== Hyodeoxycholic acid ==

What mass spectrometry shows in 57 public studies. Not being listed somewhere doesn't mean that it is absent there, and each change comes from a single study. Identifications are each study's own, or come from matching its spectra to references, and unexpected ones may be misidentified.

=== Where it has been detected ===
- blood serum (Homo sapiens) [10 studies]
- blood plasma (Homo sapiens) [7 studies]
- feces (Mus musculus) [6 studies]
- feces (Homo sapiens) [4 studies]
- liver (Mus musculus) [4 studies]
- blood plasma (Mus musculus) [3 studies]
- cecal contents (Mus musculus) [3 studies]
- blood serum (Mus musculus) [3 studies]
- blood plasma (Rattus norvegicus) [3 studies]
- urine (Homo sapiens) [2 studies]
- small intestine contents (Mus musculus) [2 studies]
- duodenum (Homo sapiens with microbial community) [1 study]
- jejunum (Homo sapiens with microbial community) [1 study]
- sputum (Homo sapiens) [1 study]
- pancreatic cyst fluid (Homo sapiens) [1 study]
- blood (Homo sapiens) [1 study]
- gut contents (Mus musculus) [1 study]
- cecum (Mus musculus) [1 study]
- colon (Mus musculus) [1 study]
- stool (Mus musculus) [1 study]
- placenta (Mus musculus) [1 study]
- cecal contents (Mus musculus with Clostridioides difficile) [1 study]
- cecal contents (Mus musculus with Lactiplantibacillus plantarum) [1 study]
- stomach contents (Mus musculus) [1 study]
- proximal small intestine contents (Mus musculus) [1 study]
- mid small intestine contents (Mus musculus) [1 study]
- distal small intestine contents (Mus musculus) [1 study]
- colon contents (Mus musculus) [1 study]
- feces (Mus musculus with Limosilactobacillus reuteri) [1 study]
- intestine (Mus musculus) [1 study]
- amniotic fluid (Rattus norvegicus) [1 study]
- cecum (Rattus norvegicus) [1 study]
- blood serum (Rattus norvegicus) [1 study]
- gastrocnemius muscle (Rattus norvegicus) [1 study]
- lung (Rattus norvegicus) [1 study]
- liver (Rattus norvegicus) [1 study]
- brown adipose tissue (Rattus norvegicus) [1 study]
- white adipose tissue (Rattus norvegicus) [1 study]
- kidney (Rattus norvegicus) [1 study]
- heart (Rattus norvegicus) [1 study]
- blood plasma (Tamiasciurus hudsonicus) [1 study]
- feces (microbial community with Homo sapiens) [1 study]

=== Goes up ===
- after vs before fecal microbiota transplant, recurrent C. difficile infection [human feces]: 56-fold (n=12)
- 28 days vs 7 days after birth [liver of C57BL/6 mice]: 2.4-fold (n=5)
- 56 days vs 7 days after birth [liver of C57BL/6 mice]: 2.9-fold (n=5)
- Cox10 knockout vs Cox10 floxed control [liver of adult mice with AAV-mediated hepatocyte Cox10 deletion or floxed controls]: 40-fold (n=5)

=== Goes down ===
- antibiotic cocktail vs no antibiotics, in lean rats [blood serum of male Wistar rats]: 3.5-fold (n=5)
- antibiotic cocktail vs no antibiotics, in diet-induced obesity [blood serum of male Wistar rats]: 1.7-fold (n=6)
- high-fat diet vs normal diet [serum of 6-week-old female CB-17 SCID mice]: 8.4-fold (n=5)
- amoxicillin vs vehicle [luminal contents of the cecum of C57BL/6 mice]: 77-fold (n=6)
- cefoperazone vs vehicle [cecum contents of mice]: quantified only in Cecum vehicle (n=5)
- antibiotic cocktail vs no antibiotics, in lean rats [cecum of male Wistar rats]: 26-fold (n=6)
- antibiotic cocktail vs no antibiotics, in diet-induced obesity [cecum of male Wistar rats]: 21-fold (n=6)
- amoxicillin vs vehicle [luminal contents of the colon of C57BL/6 mice]: 51-fold (n=5)
- amoxicillin vs vehicle [luminal contents of the distal small intestine of C57BL/6 mice]: 69-fold (n=6)
- cefoperazone vs vehicle [duodenum contents of mice]: 24-fold (n=5)
- 2% cholestyramine diet vs control diet, day 21 [feces of female C57BL/6 mice]: 6.7-fold (n=6)
- 2% cholestyramine diet vs control diet, day 28 [feces of female C57BL/6 mice]: 3.5-fold (n=6)
- cefoperazone (10 days, no recovery) vs no antibiotics [intestinal contents of female mice]: 310-fold (n=5)
- clindamycin after cefoperazone and 6 weeks recovery vs cefoperazone and 6 weeks recovery alone [intestinal contents of female mice]: 67-fold (n=4)
- clindamycin vs no antibiotics [intestinal contents of female mice]: 150-fold (n=5)
- vancomycin vs no antibiotics [intestinal contents of female mice]: 260-fold (n=6); this study has 3 more such comparisons
- cefoperazone vs vehicle [ileum contents of mice]: 34-fold (n=5)
- cefoperazone vs vehicle [jejunum contents of mice]: 30-fold (n=5)
- 14 days vs 7 days after birth [liver of C57BL/6 mice]: 3.1-fold (n=5)
- amoxicillin vs vehicle [luminal contents of the mid small intestine of C57BL/6 mice]: 40-fold (n=6)
- amoxicillin vs vehicle [luminal contents of the proximal small intestine of C57BL/6 mice]: 30-fold (n=6)
- amoxicillin vs vehicle [luminal contents of the stomach of C57BL/6 mice]: 7.9-fold (n=6)
- cefoperazone vs vehicle [stool of mice]: 1300-fold (n=5)